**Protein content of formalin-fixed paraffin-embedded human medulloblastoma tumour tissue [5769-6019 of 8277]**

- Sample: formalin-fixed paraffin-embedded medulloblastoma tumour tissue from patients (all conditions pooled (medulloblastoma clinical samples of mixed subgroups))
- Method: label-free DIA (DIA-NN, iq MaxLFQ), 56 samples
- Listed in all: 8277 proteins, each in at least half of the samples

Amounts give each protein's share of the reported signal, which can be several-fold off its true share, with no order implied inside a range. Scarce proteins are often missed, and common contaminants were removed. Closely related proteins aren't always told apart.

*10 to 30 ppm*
- ABL1, Tyrosine-protein kinase ABL1
- ACSS3, Acyl-CoA synthetase short-chain family member 3, mitochondrial
- AHNAK2, Protein AHNAK2
- ANAPC5, Anaphase-promoting complex subunit 5
- ANKRD13D, Ankyrin repeat domain-containing protein 13D
- ANKRD44, Serine/threonine-protein phosphatase 6 regulatory ankyrin repeat subunit B
- ANKRD50, Ankyrin repeat domain-containing protein 50
- AP5Z1, AP-5 complex subunit zeta-1
- APOC2, Apolipoprotein C-II
- ARMCX1, Armadillo repeat-containing X-linked protein 1
- ARMH3, Armadillo-like helical domain-containing protein 3
- ARRDC1, Arrestin domain-containing protein 1
- AS3MT, Arsenite methyltransferase
- ATCAY, Caytaxin
- ATG5, Autophagy protein 5
- ATP11A, Phospholipid-transporting ATPase IH
- ATP9B, Probable phospholipid-transporting ATPase IIB
- ATRAID, All-trans retinoic acid-induced differentiation factor
- BAG4, BAG family molecular chaperone regulator 4
- BBS9, Protein PTHB1
- BCKDK, Branched-chain alpha-ketoacid dehydrogenase kinase
- BLTP2, Bridge-like lipid transfer protein family member 2
- BRAP, BRCA1-associated protein
- C1orf43, Protein C1orf43
- CABIN1, Calcineurin-binding protein cabin-1
- CACNG2, Voltage-dependent calcium channel gamma-2 subunit
- CADPS2, Calcium-dependent secretion activator 2
- CARD19, Caspase recruitment domain-containing protein 19
- CASC3, Protein CASC3
- CASP1, Caspase-1
- CASP9, Caspase-9
- CASTOR2, Cytosolic arginine sensor for mTORC1 subunit 2
- CCSER1, Serine-rich coiled-coil domain-containing protein 1
- CENPF, Centromere protein F
- CENPT, Centromere protein T
- CEP68, Centrosomal protein of 68 kDa
- CHAF1B, Chromatin assembly factor 1 subunit B
- CHEK1, Serine/threonine-protein kinase Chk1
- CHMP5, Charged multivesicular body protein 5
- CHTF18, Chromosome transmission fidelity protein 18 homolog
- CIR1, Corepressor interacting with RBPJ 1
- CLDND1, Claudin domain-containing protein 1
- CLSTN2, Calsyntenin-2
- CNTN2, Contactin-2
- COMMD7, COMM domain-containing protein 7
- CTSF, Cathepsin F
- CUEDC1, CUE domain-containing protein 1
- CUEDC2, CUE domain-containing protein 2
- CYP20A1, Cytochrome P450 20A1
- DAPK3, Death-associated protein kinase 3
- DAXX, Death domain-associated protein 6
- DDA1, DET1- and DDB1-associated protein 1
- DDHD1, Phospholipase DDHD1
- DGKA, Diacylglycerol kinase alpha
- DNAAF5, Dynein axonemal assembly factor 5
- DOCK3, Dedicator of cytokinesis protein 3
- DOHH, Deoxyhypusine hydroxylase
- DPM3, Dolichol-phosphate mannosyltransferase subunit 3
- DVL3, Segment polarity protein dishevelled homolog DVL-3
- DYM, Dymeclin
- EIF2AK4, eIF-2-alpha kinase GCN2
- ELP4, Elongator complex protein 4
- ELP5, Elongator complex protein 5
- ENG, Endoglin
- ERGIC2, Endoplasmic reticulum-Golgi intermediate compartment protein 2
- ESAM, Endothelial cell-selective adhesion molecule
- EVI5L, EVI5-like protein
- EXT2, Exostosin-2
- FADS1, Acyl-CoA (8-3)-desaturase
- FAM118B, Protein FAM118B
- FAM124A, Protein FAM124A
- FAM8A1, Protein FAM8A1
- FBLIM1, Filamin-binding LIM protein 1
- FBXO4, F-box only protein 4
- FBXO42, F-box only protein 42
- FBXW9, F-box/WD repeat-containing protein 9
- FCGBP, IgGFc-binding protein
- FEM1B, Protein fem-1 homolog B
- FGL2, Fibroleukin
- FHOD1, FH1/FH2 domain-containing protein 1
- FKBP11, Peptidyl-prolyl cis-trans isomerase FKBP11
- FKBPL, FK506-binding protein-like
- FOXRED2, FAD-dependent oxidoreductase domain-containing protein 2
- FSTL5, Follistatin-related protein 5
- FUCA2, Plasma alpha-L-fucosidase
- FXN, Frataxin, mitochondrial
- GAB2, GRB2-associated-binding protein 2
- GALT, Galactose-1-phosphate uridylyltransferase
- GATAD1, GATA zinc finger domain-containing protein 1
- GLRX5, Glutaredoxin-related protein 5, mitochondrial
- GMIP, GEM-interacting protein
- GP5, Platelet glycoprotein V
- GP9, Platelet glycoprotein IX
- GPCPD1, Glycerophosphocholine phosphodiesterase GPCPD1
- GPLD1, Phosphatidylinositol-glycan-specific phospholipase D
- GRAMD1B, Protein Aster-B
- GSTT1, Glutathione S-transferase theta-1
- GTDC1, tRNA-queuosine alpha-mannosyltransferase
- GTPBP10, GTP-binding protein 10
- HBQ1, Hemoglobin subunit theta-1
- HEMK2, Methyltransferase HEMK2
- HLA-DPA1, HLA class II histocompatibility antigen, DP alpha 1 chain
- HSPBAP1, HSPB1-associated protein 1
- ICOSLG, ICOS ligand
- IDS, Iduronate 2-sulfatase
- IFT70A, Intraflagellar transport protein 70A
- IGHMBP2, DNA-binding protein SMUBP-2
- IGLON5, IgLON family member 5
- INCENP, Inner centromere protein
- ING3, Inhibitor of growth protein 3
- IRF3, Interferon regulatory factor 3
- IRS2, Insulin receptor substrate 2
- ITGAX, Integrin alpha-X
- ITPRID2, Protein ITPRID2
- JADE1, Protein Jade-1
- JAM2, Junctional adhesion molecule B
- KCTD7, BTB/POZ domain-containing protein KCTD7
- KLHL26, Kelch-like protein 26
- LIN54, Protein lin-54 homolog
- LIN7B, Protein lin-7 homolog B
- LIN9, Protein lin-9 homolog
- LLGL2, LLGL scribble cell polarity complex component 2
- LMOD1, Leiomodin-1
- MAN1A2, Mannosyl-oligosaccharide 1,2-alpha-mannosidase IB
- MCEE, Methylmalonyl-CoA epimerase, mitochondrial
- MDK, Midkine
- MED11, Mediator of RNA polymerase II transcription subunit 11
- MED8, Mediator of RNA polymerase II transcription subunit 8
- METTL15, 12S rRNA N(4)-cytidine methyltransferase METTL15
- MEX3C, RNA-binding E3 ubiquitin-protein ligase MEX3C
- MGME1, Mitochondrial genome maintenance exonuclease 1
- MIB1, E3 ubiquitin-protein ligase MIB1
- MIS12, Protein MIS12 homolog
- MLYCD, Malonyl-CoA decarboxylase, mitochondrial
- MMP15, Matrix metalloproteinase-15
- MPHOSPH10, U3 small nucleolar ribonucleoprotein protein MPP10
- MRPS10, Small ribosomal subunit protein uS10m
- MSL1, Male-specific lethal 1 homolog
- MYO1E, Unconventional myosin-Ie
- MYO1F, Unconventional myosin-If
- NEFH, Neurofilament heavy polypeptide
- NEK7, Serine/threonine-protein kinase Nek7
- NPTX2, Neuronal pentraxin-2
- NSL1, Kinetochore-associated protein NSL1 homolog
- NTAQ1, Protein N-terminal glutamine amidohydrolase
- NTNG2, Netrin-G2
- NVL, Nuclear valosin-containing protein-like
- OPTN, Optineurin
- PARP12, Protein mono-ADP-ribosyltransferase PARP12
- PARP16, Protein mono-ADP-ribosyltransferase PARP16
- PARP4, Protein mono-ADP-ribosyltransferase PARP4
- PAXIP1, PAX-interacting protein 1
- PCLO, Protein piccolo
- PHACTR2, Phosphatase and actin regulator 2
- PHC3, Polyhomeotic-like protein 3
- PIGN, GPI ethanolamine phosphate transferase 1
- PLEK, Pleckstrin
- PNMA1, Paraneoplastic antigen Ma1
- POLI, DNA polymerase iota
- POLR1B, DNA-directed RNA polymerase I subunit RPA2
- POLR2I, DNA-directed RNA polymerase II subunit RPB9
- POMK, Protein O-mannose kinase
- POMP, Proteasome maturation protein
- POMT2, Protein O-mannosyl-transferase 2
- POP7, Ribonuclease P protein subunit p20
- PPFIA2, Liprin-alpha-2
- PPP1R12B, Protein phosphatase 1 regulatory subunit 12B
- PPP4R3B, Serine/threonine-protein phosphatase 4 regulatory subunit 3B
- PRAG1, Inactive tyrosine-protein kinase PRAG1
- PRICKLE2, Prickle-like protein 2
- PRKAB1, 5'-AMP-activated protein kinase subunit beta-1
- PRKD2, Serine/threonine-protein kinase D2
- PRKD3, Serine/threonine-protein kinase D3
- PRKG1, cGMP-dependent protein kinase 1
- PSMG3, Proteasome assembly chaperone 3
- PTPRE, Receptor-type tyrosine-protein phosphatase epsilon
- PTPRK, Receptor-type tyrosine-protein phosphatase kappa
- PURG, Purine-rich element-binding protein gamma
- PWWP2A, PWWP domain-containing protein 2A
- PXMP2, Peroxisomal membrane protein 2
- QSER1, Glutamine and serine-rich protein 1
- RABGGTB, Geranylgeranyl transferase type-2 subunit beta
- RBMX2, RNA-binding motif protein, X-linked 2
- RERE, Arginine-glutamic acid dipeptide repeats protein
- RETREG2, Reticulophagy regulator 2
- RGS7, Regulator of G-protein signaling 7
- RIPK1, Receptor-interacting serine/threonine-protein kinase 1
- RNF169, E3 ubiquitin-protein ligase RNF169
- RNF25, E3 ubiquitin-protein ligase RNF25
- ROR1, Inactive tyrosine-protein kinase transmembrane receptor ROR1
- S100A16, Protein S100-A16
- SDK2, Protein sidekick-2
- SELENOO, Protein adenylyltransferase SelO, mitochondrial
- SERAC1, Protein SERAC1
- SERINC5, Serine incorporator 5
- SETD2, Histone-lysine N-methyltransferase SETD2
- SIRT3, NAD-dependent protein deacetylase sirtuin-3, mitochondrial
- SLC12A7, Solute carrier family 12 member 7
- SLC20A2, Sodium-dependent phosphate transporter 2
- SLC35E1, Solute carrier family 35 member E1
- SLC39A11, Zinc transporter ZIP11
- SLFN5, Schlafen family member 5
- SMG7, Nonsense-mediated mRNA decay factor SMG7
- SNX8, Sorting nexin-8
- SP2, Transcription factor Sp2
- SPATS2L, SPATS2-like protein
- SPINDOC, Spindlin interactor and repressor of chromatin-binding protein
- SPPL2B, Signal peptide peptidase-like 2B
- STARD3NL, STARD3 N-terminal-like protein
- STK25, Serine/threonine-protein kinase 25
- STK38L, Serine/threonine-protein kinase 38-like
- TACC1, Transforming acidic coiled-coil-containing protein 1
- TAF12, Transcription initiation factor TFIID subunit 12
- TECPR2, Tectonin beta-propeller repeat-containing protein 2
- TGS1, Trimethylguanosine synthase
- TIMM21, Mitochondrial import inner membrane translocase subunit Tim21
- TINF2, TERF1-interacting nuclear factor 2
- TMBIM6, Bax inhibitor 1
- TMEM132B, Transmembrane protein 132B
- TMPPE, Transmembrane protein with metallophosphoesterase domain
- TONSL, Tonsoku-like protein
- TRIM21, E3 ubiquitin-protein ligase TRIM21
- TRIM67, Tripartite motif-containing protein 67
- TRIP13, Pachytene checkpoint protein 2 homolog
- TRIP6, Thyroid receptor-interacting protein 6
- TRMT61A, tRNA (adenine(58)-N(1))-methyltransferase catalytic subunit TRMT61A
- TTC13, Tetratricopeptide repeat protein 13
- TXLNG, Gamma-taxilin
- UBE2C, Ubiquitin-conjugating enzyme E2 C
- UBL7, Ubiquitin-like protein 7
- UBP1, Upstream-binding protein 1
- ULK1, Serine/threonine-protein kinase ULK1
- UQCC2, Ubiquinol-cytochrome c reductase complex assembly factor 2
- UQCRH, Cytochrome b-c1 complex subunit 6, mitochondrial
- URI1, Unconventional prefoldin RPB5 interactor 1
- USP34, Ubiquitin carboxyl-terminal hydrolase 34
- UVRAG, UV radiation resistance-associated gene protein
- VARS2, Valine--tRNA ligase, mitochondrial
- VASH1, Tubulinyl-Tyr carboxypeptidase 1
- WDR24, GATOR2 complex protein WDR24
- XPNPEP3, Xaa-Pro aminopeptidase 3
- YAP1, Transcriptional coactivator YAP1
- YPEL5, Protein yippee-like 5
- YRDC, Threonylcarbamoyl-AMP synthase
- ZC3HAV1L, Zinc finger CCCH-type antiviral protein 1-like
- ZDHHC5, Palmitoyltransferase ZDHHC5
- ZFTA, Zinc finger translocation-associated protein
- ZNF14, Zinc finger protein 14
- ZNF672, Zinc finger protein 672
- ZNF827, Zinc finger protein 827
- ZWILCH, Protein zwilch homolog